# At3g51660 (MIF/D-DT-like 3), Arabidopsis thaliana [AT3G51660]

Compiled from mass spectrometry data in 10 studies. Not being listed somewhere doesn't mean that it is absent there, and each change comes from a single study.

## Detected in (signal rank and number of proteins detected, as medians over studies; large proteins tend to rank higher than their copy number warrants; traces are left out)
  seedling  rank 3200 of 6100 (3 studies, 2300 to 3700)
  shoot  rank 3400 of 6100 (2 studies)

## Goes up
  pNHP1 line vs wild type — leaves of 28-day-old Arabidopsis thaliana plants — 2.3× (n=3)
  pNHP2 line vs wild type — leaves of 28-day-old Arabidopsis thaliana plants — 2.2× (n=3)
  snap33-1 mutant vs wild type — 12-day-old Arabidopsis thaliana seedlings — 7.8× (n=3)
  nitrogen starvation vs control with nitrogen, in atg5 knockout — Arabidopsis thaliana plants — 2.2× (n=4)
  nitrogen starvation vs control with nitrogen, in atg7 knockout — Arabidopsis thaliana plants — 2.3× (n=4)
  nitrogen starvation vs control with nitrogen, in atg8 nine-gene mutant — Arabidopsis thaliana plants — 1.5× (n=4)

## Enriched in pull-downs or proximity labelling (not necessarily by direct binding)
  mRACE pull-down of MTF-labelled mitochondria vs wild-type negative control, root cultures — mRACE affinity purifications from Arabidopsis thaliana root cultures — 10× (n=3)
  SCE1-mVenus pull-down vs VAM3-mVenus and SHR-mVenus negative-control pull-downs — anti-GFP pull-downs from Arabidopsis thaliana root cultures expressing SCE1-mVenus — quantified only in SCE1 control (n=3)